Ala-Ala-Lys

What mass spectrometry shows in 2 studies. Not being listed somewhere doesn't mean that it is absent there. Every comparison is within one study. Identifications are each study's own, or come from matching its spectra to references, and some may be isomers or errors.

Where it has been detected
cecal contents (Mus musculus)  1 study
cecal contents (Mus musculus with Eggerthella lenta)  1 study
large intestine contents (Mus musculus)  1 study
large intestine contents (Mus musculus with Eggerthella lenta)  1 study
small intestine contents (Mus musculus)  1 study
small intestine contents (Mus musculus with Eggerthella lenta)  1 study
small intestine lumen (microbial community with Homo sapiens)  1 study
stool (microbial community with Homo sapiens)  1 study